**E3 UFM1-protein ligase 1 (Ufl1), Mus musculus [Q8CCJ3] (entries 1 to 163 of 326)**

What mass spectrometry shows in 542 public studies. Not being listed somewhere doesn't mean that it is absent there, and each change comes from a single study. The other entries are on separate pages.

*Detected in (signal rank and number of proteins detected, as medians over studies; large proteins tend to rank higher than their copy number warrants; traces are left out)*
• lacrimal gland: no. 150 of 1500 (1 study)
• colon epithelium (Mus musculus with Citrobacter rodentium): no. 460 of 6300 (1 study)
• Paneth cells (Mus musculus with Salmonella enterica): no. 390 of 4600 (1 study)
• pancreas: no. 520 of 7000 (3 studies, 140 to 570)
• Paneth cells: no. 440 of 4600 (1 study)
• submandibular gland: no. 420 of 3900 (1 study)
• B16 cells: no. 610 of 5600 (1 study)
• B16-F10 cells: no. 720 of 7400 (1 study)
• lung fibroblasts: no. 750 of 7100 (1 study)
• MIN6 cells: no. 750 of 5600 (2 studies, 470 to 1000)
• ML-1 cells: no. 900 of 7000 (1 study)
• pancreatic islets: no. 820 of 5700 (6 studies, 490 to 1200)
• liver sinusoidal endothelial cells: no. 920 of 6500 (1 study)
• intestinal crypt (Paneth cell-enriched): no. 400 of 1000 (1 study)
• mini-oocytes: no. 1000 of 6000 (1 study)
• sublingual gland: no. 810 of 3900 (1 study)
• B cells: no. 1000 of 6000 (3 studies, 680 to 2000)
• NSC-34 cells: no. 1100 of 6300 (1 study)
• gastric epithelial cells: no. 940 of 4400 (1 study)
• orthotopic ovarian tumor: no. 440 of 930 (1 study)
• hepatocytes: no. 1000 of 4900 (4 studies, 620 to 1100)
• MH22a cells: no. 1200 of 6300 (1 study)
• cortical astrocytes: no. 1200 of 6500 (1 study)
• N9 microglia: no. 1200 of 6300 (1 study)
• embryo head: no. 1300 of 7400 (1 study)
• forebrain: no. 1300 of 7600 (1 study)
• liver endothelial cells: no. 990 of 4100 (1 study)
• colon epithelial cells: no. 1100 of 4700 (5 studies, 970 to 2400)
• glomeruli: no. 1600 of 9700 (1 study)
• nucleus pulposus: no. 1100 of 4300 (1 study)
• alveolar type 2 cells: no. 1000 of 3700 (1 study)
• LLC cells: no. 1300 of 5500 (1 study)
• naive CD4+ T cells: no. 1100 of 3800 (3 studies, 910 to 2100)
• testis: no. 1300 of 5500 (8 studies, middle half 990 to 2000)
• kidney glomerulus: no. 1700 of 8800 (1 study)
• spleen B cells: no. 1400 of 5900 (2 studies, 1200 to 1600)
• MEF cells: no. 1300 of 5100 (1 study)
• Th2 cells: no. 1600 of 7200 (2 studies, 1200 to 1900)
• liver: no. 1300 of 4800 (84 studies, middle half 1000 to 1600)
• tenocytes: no. 1500 of 6200 (1 study)
• round spermatids: no. 1500 of 6100 (2 studies, 970 to 2000)
• activated B cells: no. 1700 of 7800 (2 studies, 1400 to 2000)
• heart left ventricle: no. 1400 of 5000 (3 studies, 1200 to 1900)
• intestinal crypts: no. 1200 of 3800 (2 studies, 960 to 1400)
• Pfa1 cells: no. 1200 of 4100 (1 study)
• ileum: no. 1500 of 6100 (1 study)
• small intestine epithelium: no. 1300 of 4200 (2 studies, 1100 to 1500)
• cerebral microvessels: no. 940 of 2300 (1 study)
• C2C12 cells: no. 1500 of 6100 (2 studies, 1400 to 1700)
• diaphragm: no. 1600 of 6100 (1 study)
• prostate: no. 1100 of 3100 (2 studies, 800 to 1400)
• AML cells: no. 1500 of 5600 (1 study)
• KP-1 cells: no. 1200 of 3600 (1 study)
• neocortex: no. 1500 of 5100 (1 study)
• lineage-negative bone marrow cells: no. 1300 of 4000 (1 study)
• visceral adipose tissue: no. 2000 of 8700 (1 study)
• subcutaneous adipose tissue: no. 2000 of 8700 (1 study)
• podocytes: no. 1600 of 5500 (2 studies, 1300 to 1800)
• γδT17 cells: no. 1700 of 6100 (1 study)
• spermatocytes: no. 1800 of 7000 (1 study)
• activated CD4+ T cells: no. 1500 of 4600 (2 studies, 1400 to 1500)
• RAW264.7 cells: no. 1500 of 5100 (4 studies, 1000 to 2100)
• fibroblasts: no. 1700 of 6400 (2 studies, 810 to 2700)
• lymph node T cells: no. 1800 of 7000 (1 study)
• Th17 cells: no. 1800 of 6000 (1 study)
• Y1 cells: no. 1300 of 3400 (1 study)
• lens: no. 1300 of 3100 (2 studies, 1100 to 1400)
• proximal colon: no. 1800 of 5900 (1 study)
• distal colon: no. 1800 of 6000 (1 study)
• spleen: no. 1900 of 6600 (11 studies, middle half 1800 to 2600)
• lung tumor: no. 1700 of 5000 (2 studies, 1200 to 2100)
• gastruloids: no. 1700 of 5000 (1 study)
• intestinal epithelial cells: no. 2000 of 7300 (1 study)
• spinal cord macrophages: no. 2200 of 8400 (1 study)
• hepatoma cells: no. 2200 of 8600 (1 study)
• gonadal adipose tissue: no. 1900 of 6400 (1 study)
• bone marrow-derived macrophages: no. 1900 of 6200 (8 studies, middle half 1200 to 2200)
• immortalized macrophages: no. 1700 of 4900 (1 study)
• glomerular endothelial cells: no. 1500 of 4000 (1 study)
• large intestine: no. 2100 of 7300 (1 study)
• stomach: no. 2200 of 7700 (3 studies, 1500 to 2600)
• adipose tissue: no. 2000 of 6500 (1 study)
• NIH-3T3 cells: no. 1800 of 5300 (6 studies, 1500 to 3100)
• blood progenitor cells: no. 2300 of 8300 (1 study)
• primary neurons: no. 2400 of 9200 (1 study)
• naive CD8+ T cells: no. 1700 of 4700 (2 studies, 1600 to 1900)
• cytotoxic T cells: no. 2000 of 6600 (5 studies, 1600 to 2100)
• marginal zone B cells: no. 1800 of 4900 (1 study)
• splenic marginal zone B cells: no. 1800 of 4900 (1 study)
• E0771 cells: no. 2000 of 6000 (1 study)
• J774A.1 cells: no. 2000 of 5900 (1 study)
• microglia: no. 2000 of 6000 (9 studies, middle half 1900 to 2300)
• RAW264.7 cells (Mus musculus with Streptococcus suis): no. 1400 of 2800 (1 study)
• thalamus: no. 2400 of 8800 (1 study)
• forepaw: no. 1500 of 3500 (1 study)
• natural killer cells: no. 1800 of 4600 (2 studies, 1700 to 1800)
• small intestine: no. 2000 of 6000 (2 studies, 1400 to 2600)
• IMG microglial cells: no. 2300 of 7700 (2 studies, 2200 to 2400)
• full-grown oocytes: no. 1700 of 4200 (1 study)
• bone marrow: no. 2100 of 6200 (3 studies, 1200 to 3300)
• intestine: no. 2300 of 7600 (3 studies, 1900 to 3300)
• lymph node fibroblastic reticular cells: no. 1400 of 2800 (1 study)
• mesangial cells: no. 1600 of 3500 (1 study)
• dorsal root ganglion: no. 2400 of 7900 (3 studies, 750 to 2500)
• late 1-cell embryo: no. 1900 of 5200 (2 studies, 1400 to 2500)
• preosteoclasts: no. 2000 of 5600 (1 study)
• brain endothelial cells: no. 2100 of 6400 (2 studies, 1600 to 2700)
• jejunum: no. 2200 of 6700 (2 studies, 1600 to 2900)
• neural retina: no. 2100 of 6200 (2 studies, 1800 to 2500)
• skin fibroblasts: no. 2000 of 5400 (1 study)
• splenic red pulp macrophages: no. 2200 of 6400 (1 study)
• bone marrow inflammatory monocytes: no. 2300 of 6700 (1 study)
• quadriceps muscle: no. 1900 of 4700 (2 studies, 1100 to 2800)
• cardiomyocytes: no. 2100 of 5800 (2 studies, 1500 to 2700)
• embryo: no. 2100 of 5400 (2 studies, 1600 to 2600)
• spinal cord stem cell cultures: no. 2000 of 4900 (1 study)
• astrocytes: no. 2300 of 6800 (2 studies, 1900 to 2800)
• bEnd.3 cells: no. 2100 of 5300 (2 studies, 2000 to 2100)
• cardiac outflow tract: no. 2200 of 6200 (1 study)
• late 2-cell embryo: no. 2000 of 5200 (2 studies, 1600 to 2500)
• sperm: no. 1900 of 4600 (2 studies, 1700 to 2200)
• KPK cells: no. 1700 of 3700 (1 study)
• Hepa 1-6 cells: no. 2500 of 7800 (1 study)
• head: no. 2200 of 5800 (1 study)
• leukemia stem cells: no. 2200 of 6100 (2 studies, 1300 to 3200)
• embryonic stem cells: no. 2000 of 5000 (24 studies, middle half 1700 to 2600)
• kidney medullary cells: no. 1900 of 4200 (1 study)
• primary hepatocytes: no. 2000 of 4900 (2 studies, 1400 to 2700)
• T cells: no. 2300 of 6100 (3 studies, 1400 to 2400)
• left atrium: no. 2100 of 5300 (2 studies, 2000 to 2200)
• pluripotent stem cells: no. 2400 of 7000 (1 study)
• thymus: no. 2600 of 7800 (3 studies, 2200 to 3900)
• paw skin: no. 2400 of 6900 (2 studies, 2200 to 2600)
• peritoneal macrophages: no. 2400 of 6800 (1 study)
• spermatogonia: no. 2300 of 5900 (2 studies, 2100 to 2400)
• MII oocytes: no. 2100 of 5200 (2 studies, 1400 to 2900)
• EpH4 cells: no. 1300 of 1800 (1 study)
• cultured microglia: no. 2500 of 7000 (1 study)
• right atrium: no. 2200 of 5500 (2 studies, 2100 to 2300)
• embryonic fibroblasts: no. 2400 of 6400 (21 studies, middle half 1900 to 2700)
• gonadal white adipocytes: no. 2600 of 7600 (1 study)
• subcutaneous white adipose tissue: no. 2400 of 6100 (3 studies, 2300 to 2500)
• peritoneal exudate cells: no. 2100 of 4700 (1 study)
• thoracic aorta: no. 2700 of 7900 (1 study)
• retina: no. 2100 of 4600 (8 studies, middle half 1700 to 2900)
• lung: no. 2400 of 6300 (15 studies, middle half 1800 to 2700)
• spinal cord: no. 2200 of 5300 (2 studies, 1600 to 2800)
• pancreatic epithelial cells: no. 2200 of 5400 (1 study)
• BMA3.1A7 cells: no. 2300 of 5500 (1 study)
• hematopoietic progenitor cells: no. 2500 of 6600 (1 study)
• cortical GFP-negative cells: no. 2000 of 3900 (2 studies, 1700 to 2200)
• peritoneal mast cells: no. 2100 of 4700 (1 study)
• bone marrow monocytes: no. 2000 of 4100 (1 study)
• C2C12 myotubes: no. 2300 of 5400 (2 studies, 2100 to 2500)
• muscle: no. 1900 of 3500 (2 studies, 1700 to 2000)
• immortalized bone marrow-derived macrophages: no. 2200 of 5100 (3 studies, 1500 to 3200)
• iKras PDAC cells: no. 2200 of 5100 (1 study)
• pulmonary artery smooth muscle cells: no. 1500 of 2200 (1 study)
• forebrain excitatory neurons: no. 2200 of 4700 (1 study)
• calvarial osteoblasts: no. 2200 of 4800 (1 study)
• Hoxb8-derived macrophages: no. 2300 of 5100 (2 studies, 2200 to 2400)
• neural stem cells: no. 2600 of 6500 (2 studies, 1600 to 3500)
• lung neutrophils: no. 2000 of 3800 (1 study)